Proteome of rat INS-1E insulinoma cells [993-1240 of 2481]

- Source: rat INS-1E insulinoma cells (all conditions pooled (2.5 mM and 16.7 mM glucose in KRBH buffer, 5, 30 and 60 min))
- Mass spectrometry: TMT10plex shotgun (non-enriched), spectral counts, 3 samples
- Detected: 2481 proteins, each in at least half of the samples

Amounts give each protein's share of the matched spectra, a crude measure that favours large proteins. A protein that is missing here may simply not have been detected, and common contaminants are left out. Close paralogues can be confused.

- Proteasome subunit beta type-5 (Psmb5)  270 ppm
- cAMP-dependent protein kinase type II-alpha regulatory subunit (Prkar2a)  270 ppm
- Nucleoside diphosphate kinase A (Nme1)  270 ppm
- Regulation of nuclear pre-mRNA domain-containing protein (Rprd1b)  270 ppm
- Protein disulfide-isomerase TMX3 (Tmx3)  270 ppm
- Protein-L-isoaspartate(D-aspartate) O-methyltransferase (Pcmt1)  270 ppm
- Rho guanine nucleotide exchange factor 7 (Arhgef7)  270 ppm
- Ras-related protein Rab-10 (Rab10)  270 ppm
- Regulation of nuclear pre-mRNA domain-containing protein 1A (RGD1307374_predicted)  270 ppm
- 5'-AMP-activated protein kinase subunit gamma-1 (Prkag1)  270 ppm
- Metalloendopeptidase (Tll1)  270 ppm
- ATP synthase F(0) complex subunit g, mitochondrial (Atp5mg)  270 ppm
- Aly/REF export factor (Alyref)  270 ppm
- High mobility group box 3 like 1 (Hmgb3)  270 ppm
- Cytochrome b5 (Cyb5a)  270 ppm
- Nucleosome assembly protein 1-like 4 (Nap1l4)  270 ppm
- Ubiquitin-fold modifier 1 (Ufm1)  270 ppm
- Chmp1b protein (Chmp1b)  270 ppm
- Vacuolar protein sorting-associated protein 29 (Vps29)  270 ppm
- Phosphomannomutase (Pmm2)  270 ppm
- ProSAAS (Pcsk1n)  270 ppm
- Proteasome subunit beta type-8 (Psmb8)  270 ppm
- Actin-related protein 2/3 complex subunit 5 (Arpc5)  270 ppm
- Apoptotic chromatin condensation inducer in the nucleus (Acin1)  270 ppm
- Plexin-B2 (Plxnb2)  260 ppm
- F-box protein 2 (Fbxo2)  260 ppm
- Serine/threonine-protein phosphatase 2A 56 kDa regulatory subunit (Ppp2r5d)  260 ppm
- NADH dehydrogenase [ubiquinone] 1 alpha subcomplex subunit 10, mitochondrial (Ndufa10)  260 ppm
- Ubiquitin-conjugating enzyme E2 Z (Ube2z)  260 ppm
- Atlastin GTPase 2 (Atl2)  260 ppm
- non-specific serine/threonine protein kinase (Vrk1)  260 ppm
- Catenin delta 1 (Ctnnd1)  260 ppm
- Pyruvate kinase PKM (Pkm)  260 ppm
- PNMA family member 8B (Pnma8b)  260 ppm
- Succinate dehydrogenase [ubiquinone] iron-sulfur subunit, mitochondrial (Sdhb)  260 ppm
- Nuclear cap-binding protein subunit 1 (Ncbp1)  260 ppm
- Aspartate aminotransferase, cytoplasmic (Got1)  260 ppm
- Nucleolar transcription factor 1 (Ubtf)  260 ppm
- Endophilin-B1 (Sh3glb1)  260 ppm
- Structural maintenance of chromosomes protein (Smc2)  260 ppm
- Serine/threonine-protein phosphatase 5 (Ppp5c)  260 ppm
- Large ribosomal subunit protein bL12m (Mrpl12)  260 ppm
- Protein PRRC1 (Prrc1)  260 ppm
- Septin-11 (Septin11)  260 ppm
- Eukaryotic translation initiation factor 4H (Eif4h)  260 ppm
- Cullin-associated NEDD8-dissociated protein 2 (Cand2)  260 ppm
- N-alpha-acetyltransferase 50 (Naa50)  260 ppm
- SEC63 homolog, protein translocation regulator (Sec63)  260 ppm
- Tubulin-specific chaperone D (Tbcd)  260 ppm
- Elongation factor G, mitochondrial (Gfm1)  260 ppm
- Stomatin-like protein 2, mitochondrial (Stoml2)  260 ppm
- Tubulin gamma-1 chain (Tubg1)  260 ppm
- DNA (cytosine-5)-methyltransferase 1 (Dnmt1)  250 ppm
- Enhancer of rudimentary homolog (Erh)  250 ppm
- Adenine phosphoribosyltransferase (Aprt)  250 ppm
- UDP-N-acetylglucosamine--peptide N-acetylglucosaminyltransferase 110 kDa subunit (Ogt)  250 ppm
- Long-chain-fatty-acid--CoA ligase 4 (Acsl4)  250 ppm
- Protein lin-7 homolog C (Lin7c)  250 ppm
- FACT complex subunit SSRP1 (Ssrp1)  250 ppm
- Small nuclear ribonucleoprotein polypeptide A' (Snrpa1)  250 ppm
- Delta(3,5)-Delta(2,4)-dienoyl-CoA isomerase, mitochondrial (Ech1)  250 ppm
- Family with sequence similarity 114, member A2 (Fam114a2)  250 ppm
- ATPase Get3 (Get3)  250 ppm
- Nuclear ubiquitous casein and cyclin-dependent kinase substrate 1 (Nucks1)  250 ppm
- Developmentally regulated GTP binding protein 2 (Drg2)  250 ppm
- Coiled-coil-helix-coiled-coil-helix domain containing 3 (Chchd3)  250 ppm
- Pyrroline-5-carboxylate reductase 3 (Pycr3)  250 ppm
- Oligosaccharyltransferase complex subunit OSTC (Ostc)  250 ppm
- Glycine amidinotransferase, mitochondrial (Gatm)  250 ppm
- Methionine aminopeptidase 2 (Metap2)  250 ppm
- Ribosomal protein S6 kinase alpha-1 (Rps6ka1)  250 ppm
- Actin-related protein 2 (Actr2)  250 ppm
- Calpastatin (Cast)  250 ppm
- ER membrane protein complex subunit 1 (Emc1)  250 ppm
- Secretory carrier-associated membrane protein 1 (Scamp1)  250 ppm
- Cell division cycle and apoptosis regulator protein 1 (Ccar1)  250 ppm
- Prefoldin subunit 5 (Pfdn5)  250 ppm
- CTP synthase (Ctps1)  250 ppm
- Outer kinetochore KNL1 complex subunit ZWINT (Zwint)  250 ppm
- Cadherin-1 (Cdh1)  250 ppm
- Growth factor receptor-bound protein 2 (Grb2)  250 ppm
- Large ribosomal subunit protein eL19 (Rpl19)  250 ppm
- eIF5-mimic protein 2 (Bzw1)  250 ppm
- Ribonucleoprotein PTB-binding 1 (Raver1)  250 ppm
- Caspase-3 (Casp3)  250 ppm
- Transmembrane 9 superfamily member 4 (Tm9sf4)  250 ppm
- Enhancer of mRNA-decapping protein 4 (Edc4)  250 ppm
- Protein sel-1 homolog 1 (Sel1l)  250 ppm
- Spermidine synthase (Srm)  250 ppm
- Drebrin-like protein (Dbnl)  250 ppm
- Glycylpeptide N-tetradecanoyltransferase 1 (Nmt1)  250 ppm
- Glutathione synthetase (Gss)  240 ppm
- Lysosome-associated membrane glycoprotein 2 (Lamp2)  240 ppm
- Sister chromatid cohesion protein PDS5 homolog B (Pds5b)  240 ppm
- Ubiquitin carboxyl-terminal hydrolase (Uchl5)  240 ppm
- High mobility group nucleosome-binding domain-containing protein 5 (Hmgn5)  240 ppm
- SEC23-interacting protein (Sec23ip)  240 ppm
- Putative protein-lysine deacylase ABHD14B (Abhd14b)  240 ppm
- Short-chain specific acyl-CoA dehydrogenase, mitochondrial (Acads)  240 ppm
- ARF GTPase-activating protein GIT1 (Git1)  240 ppm
- Arf-GAP with SH3 domain, ANK repeat and PH domain-containing protein 1 (Asap1)  240 ppm
- NADH dehydrogenase [ubiquinone] 1 alpha subcomplex subunit 2 (Ndufa2)  240 ppm
- Multiple inositol polyphosphate phosphatase 1 (Minpp1)  240 ppm
- Cap-specific mRNA (nucleoside-2'-O-)-methyltransferase 1 (Cmtr1)  240 ppm
- Ras-related protein Rab-3A (Rab3a)  240 ppm
- Mitochondrial import inner membrane translocase subunit TIM44 (Timm44)  240 ppm
- Dihydrofolate reductase (Dhfr)  240 ppm
- Sister chromatid cohesion protein PDS5 homolog A (Pds5a)  240 ppm
- Tyrosine-protein phosphatase non-receptor type 11 (Ptpn11)  240 ppm
- SH3 domain-binding glutamic acid-rich-like protein 3 (Sh3bgrl3)  240 ppm
- Proline-rich coiled-coil 2C (Prrc2c)  240 ppm
- Small ribosomal subunit protein eS28 (Rps28)  240 ppm
- Glycylpeptide N-tetradecanoyltransferase (Nmt2)  240 ppm
- Tubulin alpha-1C chain (Tuba1c)  240 ppm
- Mitochondrial fission 1 protein (Fis1)  240 ppm
- Kinesin-like protein KIF2A (Kif2a)  240 ppm
- Developmentally-regulated GTP-binding protein 1 (Drg1)  240 ppm
- Protein LYRIC (Mtdh)  240 ppm
- Pro-glucagon (Gcg)  240 ppm
- Protein phosphatase methylesterase 1 (Ppme1)  230 ppm
- Receptor-type tyrosine-protein phosphatase N2 (Ptprn2)  230 ppm
- Large ribosomal subunit protein eL22 (rCG_63207)  230 ppm
- Inosine-5'-monophosphate dehydrogenase 1 (Impdh1)  230 ppm
- Nck-associated protein 1 (Nckap1)  230 ppm
- Calcium-regulated heat stable protein 1 (Carhsp1)  230 ppm
- Peptidyl-prolyl cis-trans isomerase (Ppih)  230 ppm
- Microtubule-associated protein 1A (Map1a)  230 ppm
- Cleavage and polyadenylation specificity factor subunit 5 (Nudt21)  230 ppm
- Small ArfGAP2 (Smap2)  230 ppm
- peptidylprolyl isomerase (Fkbp11)  230 ppm
- Dynactin 3-like 1 (Dctn3l1)  230 ppm
- Carboxypeptidase (Ctsa)  230 ppm
- Protein phosphatase 1B (Ppm1b)  230 ppm
- Unconventional myosin-Ic (Myo1c)  230 ppm
- Similar to 0910001A06Rik protein (Predicted), isoform CRA_b (Cyrib)  230 ppm
- 3-hydroxyacyl-CoA dehydrogenase type-2 (Hsd17b10)  230 ppm
- V-type proton ATPase subunit H (Atp6v1h)  230 ppm
- Acid ceramidase (Asah1)  230 ppm
- Translation initiation factor eIF2B subunit gamma (Eif2b3)  220 ppm
- Alcohol dehydrogenase class-3 (Adh5)  220 ppm
- Protein mago nashi homolog (Magoh)  220 ppm
- F-actin-capping protein subunit alpha-1 (Capza1)  220 ppm
- Small ribosomal subunit protein mS23 (Mrps23)  220 ppm
- Sodium/potassium-transporting ATPase subunit alpha-3 (Atp1a3)  220 ppm
- Ras suppressor protein 1 (Rsu1)  220 ppm
- Cysteine and glycine-rich protein 2 (Csrp2)  220 ppm
- Cytochrome c oxidase subunit 7C, mitochondrial (Cox7c)  220 ppm
- Ribonucleoside-diphosphate reductase subunit M2 (Rrm2l1)  220 ppm
- Cysteine desulfurase (Nfs1)  220 ppm
- 1-acylglycerol-3-phosphate O-acyltransferase 3 (Predicted), isoform CRA_b (Agpat3)  220 ppm
- 2-oxoglutarate dehydrogenase-like, mitochondrial (Ogdhl)  220 ppm
- Alpha-1,3/1,6-mannosyltransferase ALG2 (Alg2)  220 ppm
- Phosducin-like protein 3 (Pdcl3)  220 ppm
- RCG52346, isoform CRA_b (rCG_52346)  220 ppm
- Serine/arginine-rich splicing factor 5 (Srsf5)  220 ppm
- ADP-ribosylation factor-like protein 3 (Arl3)  220 ppm
- Transcription factor BTF3 (Btf3l4)  220 ppm
- Cleavage and polyadenylation specificity factor subunit 7 (Cpsf7)  220 ppm
- Translin-associated protein X (Tsnax)  220 ppm
- Protein SEC13 homolog (Sec13)  220 ppm
- Nuclear pore complex protein Nup155 (Nup155)  220 ppm
- Calumenin (Calu)  220 ppm
- Actin-related protein 2/3 complex subunit 5-like protein (Arpc5l)  220 ppm
- U4/U6 small nuclear ribonucleoprotein Prp4 (Prpf4)  220 ppm
- Exosome RNA helicase MTR4 (Mtrex)  220 ppm
- Translationally-controlled tumor protein (Tpt1)  220 ppm
- COP9 signalosome complex subunit 1 (Gps1)  210 ppm
- U4/U6 small nuclear ribonucleoprotein Prp31 (Prpf31)  210 ppm
- Protein MIX23 (Mix23)  210 ppm
- Cytoplasmic FMR1-interacting protein (Cyfip2)  210 ppm
- Importin 4 (Predicted), isoform CRA_b (Ipo4)  210 ppm
- Beta-hexosaminidase subunit alpha (Hexa)  210 ppm
- Phospholipase A-2-activating protein (Plaa)  210 ppm
- Gamma-adducin (Add3)  210 ppm
- Phosphoribosyl pyrophosphate synthase-associated protein 1 (Prpsap1)  210 ppm
- eIF5-mimic protein 1 (Bzw2)  210 ppm
- Nucleoporin 205 (Nup205)  210 ppm
- 3-mercaptopyruvate sulfurtransferase (Mpst)  210 ppm
- GTP-binding protein Rab-3D (Rab3d)  210 ppm
- Sphingosine-1-phosphate lyase 1 (Sgpl1)  210 ppm
- Proteasome subunit beta type-3 (Psmb3)  210 ppm
- PDZ and LIM domain protein 7 (Pdlim7)  210 ppm
- Cytochrome b-c1 complex subunit Rieske, mitochondrial (Uqcrfs1)  210 ppm
- DNA repair protein RAD50 (Rad50)  210 ppm
- Myotrophin (Mtpn)  210 ppm
- Histidine triad nucleotide binding protein 2 (Hint2)  210 ppm
- Tumor protein D52 (Tpd52)  210 ppm
- DNA repair nuclease/redox regulator APEX1 (Apex1)  210 ppm
- 5'-nucleotidase domain containing 3 (Nt5dc3)  210 ppm
- Brain acid soluble protein 1 (Basp1)  210 ppm
- Proteasomal ubiquitin receptor ADRM1 (Adrm1)  210 ppm
- Serine/arginine-rich splicing factor 6 (Srsf6)  210 ppm
- small monomeric GTPase (Sar1a)  210 ppm
- Y-box-binding protein 1 (Ybx1)  210 ppm
- Chromatin modification-related protein MEAF6 (Meaf6)  210 ppm
- MYG1 exonuclease (Myg1)  210 ppm
- Acidic leucine-rich nuclear phosphoprotein 32 family member E (Anp32e)  210 ppm
- Alpha-mannosidase 2 (Man2a1)  210 ppm
- PC4 and SFRS1-interacting protein (Psip1)  210 ppm
- Very-long-chain enoyl-CoA reductase (Tecr)  210 ppm
- Sulfite oxidase, mitochondrial (Suox)  200 ppm
- BUB3 mitotic checkpoint protein (Bub3)  200 ppm
- Gamma-enolase (Eno2)  200 ppm
- Interferon-induced, double-stranded RNA-activated protein kinase (Eif2ak2)  200 ppm
- Fibronectin type III and SPRY domain containing 1-like (Fsd1l)  200 ppm
- Eukaryotic translation initiation factor 3 subunit F (Eif3f)  200 ppm
- BAG family molecular chaperone regulator 5 (Bag5)  200 ppm
- ADP-ribosylation factor GTPase-activating protein 1 (Arfgap1)  200 ppm
- Elongator complex protein 1 (Elp1)  200 ppm
- Transcription factor BTF3 (Btf3)  200 ppm
- Peptidyl-prolyl cis-trans isomerase (Pin1)  200 ppm
- AP-3 complex subunit mu-1 (Ap3m1)  200 ppm
- Keratin, type II cytoskeletal 8 (Krt8)  200 ppm
- ATP-dependent zinc metalloprotease YME1L1 (Yme1l1)  200 ppm
- Pleckstrin homology domain containing A6 (Plekha6)  200 ppm
- Clathrin interactor 1 (Clint1)  200 ppm
- Similar to ADP-ribosylation factor-like 10B (Predicted) (Arl8a)  200 ppm
- RCG42703, isoform CRA_a (Psmg3)  200 ppm
- Phosphoribosyl transferase domain containing 1 (Prtfdc1)  200 ppm
- Ro60, Y RNA binding protein (Ro60)  200 ppm
- Tether containing UBX domain for GLUT4 (Aspscr1)  200 ppm
- histone deacetylase (Hdac2)  200 ppm
- Protein BRICK1 (Brk1)  200 ppm
- Phosphatidylinositol 5-phosphate 4-kinase type-2 gamma (Pip4k2c)  200 ppm
- E3 ubiquitin protein ligase (Rnf20)  200 ppm
- Apoptosis-inducing factor 1, mitochondrial (Aifm1)  200 ppm
- Platelet-activating factor acetylhydrolase IB subunit alpha1 (Pafah1b3)  200 ppm
- Epithelial splicing regulatory protein 1 (Esrp1)  200 ppm
- Jupiter microtubule associated homolog 2 (Jpt2)  200 ppm
- Cell cycle and apoptosis regulator 2 (Ccar2)  200 ppm
- DNA primase (Prim1)  200 ppm
- Heat shock 70 kDa protein 13 (Hspa13)  200 ppm
- Sorting nexin (Snx6)  200 ppm
- GRIP1-associated protein 1 (Gripap1)  200 ppm
- Nardilysin (Nrdc)  200 ppm
- Transcriptional regulator protein Pur-beta (Purb)  200 ppm
- Ac1164 (Pdhx)  200 ppm
- SR-related and CTD-associated factor 4 (Scaf4)  200 ppm
- Pre-mRNA-processing factor 6 (Linc00176)  200 ppm
- Similar to thyroid hormone receptor interactor 11 (LOC314393)  200 ppm
- Protein SGT1 homolog (Sugt1)  200 ppm
- Secretogranin-3 (Scg3)  200 ppm
- ATP-binding cassette sub-family E member 1 (Abce1)  200 ppm
- NADH dehydrogenase [ubiquinone] iron-sulfur protein 8, mitochondrial (Ndufs8)  200 ppm
- SUMO-conjugating enzyme UBC9 (Ube2i)  200 ppm
- Calcyclin-binding protein (Cacybp)  200 ppm
- Cytoplasmic linker associated protein 1 (Clasp1)  200 ppm
- Vacuolar protein-sorting-associated protein 36 (Vps36)  200 ppm